Title: Proteins recovered from ancient human dental calculus from Mongolia

Dental calculus is plaque that mineralised on the teeth during life. It traps proteins from saliva, gum fluid, immune cells, oral bacteria and food, and can survive for thousands of years. Calculus from archaeological burials across several periods of Mongolian prehistory was demineralised and its proteins were identified by shotgun mass spectrometry, mainly to look for traces of milk from ruminants and horses. Samples from many individuals and sites are pooled here, and both human and bacterial proteins are included.

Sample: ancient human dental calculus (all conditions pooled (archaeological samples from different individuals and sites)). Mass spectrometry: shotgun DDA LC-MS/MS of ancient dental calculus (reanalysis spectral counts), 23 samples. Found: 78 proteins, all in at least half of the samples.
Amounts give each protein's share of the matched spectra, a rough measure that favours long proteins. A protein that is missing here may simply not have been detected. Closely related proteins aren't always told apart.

Gene	Accession	Description	Organism	Share (ppm)	Seen in
ALB	P02768	Albumin	Homo sapiens	95000	23/23
SERPINC1	P01008	Antithrombin-III	Homo sapiens	75000	23/23
MPO	P05164	Myeloperoxidase	Homo sapiens	63000	22/23
SERPINA1	P01009	Alpha-1-antitrypsin	Homo sapiens	49000	22/23
C3	P01024	Complement C3	Homo sapiens	36000	21/23
LTF	P02788	Lactotransferrin	Homo sapiens	35000	22/23
SERPINA3	P01011	Alpha-1-antichymotrypsin	Homo sapiens	35000	21/23
S100A9	P06702	Protein S100-A9	Homo sapiens	33000	21/23
PIP	P12273	Prolactin-inducible protein	Homo sapiens	23000	21/23
CTSG	P08311	Cathepsin G	Homo sapiens	21000	21/23
S100A8	P05109	Protein S100-A8	Homo sapiens	18000	22/23
P0DOX7	P0DOX7	Immunoglobulin kappa light chain	Homo sapiens	15000	22/23
LYZ	P61626	Lysozyme C	Homo sapiens	13000	21/23
SERPINB1	P30740	Leukocyte elastase inhibitor	Homo sapiens	12000	20/23
AMY1A	P0DUB6	Alpha-amylase 1A	Homo sapiens	12000	20/23
DEFA3	P59666	Neutrophil defensin 3	Homo sapiens	10000	18/23
COL1A1	P02452	Collagen alpha-1(I) chain	Homo sapiens	9200	20/23
RETN	Q9HD89	Resistin	Homo sapiens	9200	22/23
A2M	P01023	Alpha-2-macroglobulin	Homo sapiens	8000	20/23
ELANE	P08246	Neutrophil elastase	Homo sapiens	7800	20/23
COL1A2	P08123	Collagen alpha-2(I) chain	Homo sapiens	7600	18/23
P0DOX5	P0DOX5	Immunoglobulin gamma-1 heavy chain	Homo sapiens	7500	21/23
BPI	P17213	Bactericidal permeability-increasing protein	Homo sapiens	7400	20/23
PRTN3	P24158	Myeloblastin	Homo sapiens	7300	21/23
IGHA1	P01876	Immunoglobulin heavy constant alpha 1	Homo sapiens	6900	19/23
AZU1	P20160	Azurocidin	Homo sapiens	6700	22/23
SERPINB10	P48595	Serpin B10	Homo sapiens	6100	19/23
CP	P00450	Ceruloplasmin	Homo sapiens	6100	18/23
PGLYRP1	O75594	Peptidoglycan recognition protein 1	Homo sapiens	5400	20/23
SERPING1	P05155	Plasma protease C1 inhibitor	Homo sapiens	5300	20/23
SERPINB3	P29508	Serpin B3	Homo sapiens	5200	18/23
LCN1	P31025	Lipocalin-1	Homo sapiens	5200	21/23
LCN2	P80188	Neutrophil gelatinase-associated lipocalin	Homo sapiens	5100	19/23
BKH30_05040	A0A1Q8VYZ0	Glyceraldehyde-3-phosphate dehydrogenase	Actinomyces oris	5100	14/23
VTN	P04004	Vitronectin	Homo sapiens	5000	18/23
TKT	P29401	Transketolase	Homo sapiens	4400	18/23
IGHM	P01871	Immunoglobulin heavy constant mu	Homo sapiens	4200	16/23
LCP1	P13796	Plastin-2	Homo sapiens	4100	17/23
LEG1	Q6P5S2	Protein LEG1 homolog	Homo sapiens	4000	17/23
ACTG1	P63261	Actin, cytoplasmic 2	Homo sapiens	3800	17/23
APOA1	P02647	Apolipoprotein A-I	Homo sapiens	3700	17/23
C4A	P0C0L4	Complement C4-A	Homo sapiens	3700	15/23
TTR	P02766	Transthyretin	Homo sapiens	3600	17/23
DMBT1	Q9UGM3	Scavenger receptor cysteine-rich domain-containing protein DMBT1	Homo sapiens	3500	18/23
CDA	P32320	Cytidine deaminase	Homo sapiens	3400	16/23
SERPINB6	P35237	Serpin B6	Homo sapiens	3300	18/23
RNASE3	P12724	Eosinophil cationic protein	Homo sapiens	3100	17/23
APCS	P02743	Serum amyloid P-component	Homo sapiens	2900	15/23
S100P	P25815	Protein S100-P	Homo sapiens	2900	17/23
GAPDH	P04406	Glyceraldehyde-3-phosphate dehydrogenase	Homo sapiens	2900	18/23
KRT86	O43790	Keratin, type II cuticular Hb6	Homo sapiens	2900	14/23
PPIB	P23284	Peptidyl-prolyl cis-trans isomerase B	Homo sapiens	2800	18/23
ANXA1	P04083	Annexin A1	Homo sapiens	2700	12/23
TGM3	Q08188	Protein-glutamine gamma-glutamyltransferase E	Homo sapiens	2500	14/23
AZGP1	P25311	Zinc-alpha-2-glycoprotein	Homo sapiens	2500	14/23
atpD	A0ABT4I6I6	ATP synthase subunit beta	Actinomyces israelii	2500	15/23
MMP9	P14780	Matrix metalloproteinase-9	Homo sapiens	2500	18/23
SLPI	P03973	Antileukoproteinase	Homo sapiens	2200	15/23
NME1	P15531	Nucleoside diphosphate kinase A	Homo sapiens	2200	16/23
SERPINA5	P05154	Plasma serine protease inhibitor	Homo sapiens	2100	18/23
HSPA1A	P0DMV8	Heat shock 70 kDa protein 1A	Homo sapiens	2100	13/23
TF	P02787	Serotransferrin	Homo sapiens	1900	16/23
PSAP	P07602	Prosaposin	Homo sapiens	1900	15/23
ORM1	P02763	Alpha-1-acid glycoprotein 1	Homo sapiens	1800	15/23
tuf	A0ABX7Y8X8	Elongation factor Tu	Arachnia rubra	1800	16/23
IGKV3-20	P01619	Immunoglobulin kappa variable 3-20	Homo sapiens	1700	17/23
ZG16B	Q96DA0	Pancreatic adenocarcinoma up-regulated factor	Homo sapiens	1700	14/23
PARK7	Q99497	Parkinson disease protein 7	Homo sapiens	1600	15/23
HBB	P68871	Hemoglobin subunit beta	Homo sapiens	1500	12/23
SERPINF2	P08697	Alpha-2-antiplasmin	Homo sapiens	1500	12/23
PLBD1	Q6P4A8	Phospholipase B-like 1	Homo sapiens	1300	16/23
atpD	A0A139NFQ1	ATP synthase subunit beta	Streptococcus gordonii	1300	14/23
HSPA5	P11021	Endoplasmic reticulum chaperone BiP	Homo sapiens	1300	12/23
HBA1	P69905	Hemoglobin subunit alpha	Homo sapiens	1300	14/23
HRG	P04196	Histidine-rich glycoprotein	Homo sapiens	1200	12/23
S100A12	P80511	Protein S100-A12	Homo sapiens	1100	13/23
AHSG	P02765	Alpha-2-HS-glycoprotein	Homo sapiens	920	12/23
THBS1	P07996	Thrombospondin-1	Homo sapiens	900	12/23

Plasma proteins that seep in with gum fluid, such as albumin, antithrombin-III, alpha-1-antitrypsin and complement C3, lead the list. Alongside them are human host-defence proteins, especially neutrophil granule proteins such as myeloperoxidase, cathepsin G, neutrophil elastase, azurocidin, myeloblastin, defensin 3 and S100-A8/A9, and salivary proteins such as prolactin-inducible protein, alpha-amylase and lysozyme. This is a pattern expected for calculus formed next to inflamed gums. Values are each protein's share of the assigned spectra, not absolute amounts. Ancient proteins are fragmented and chemically modified, so counts favour well-preserved, abundant proteins, and bacterial proteins are likely under-represented because many oral species are poorly covered by reference databases.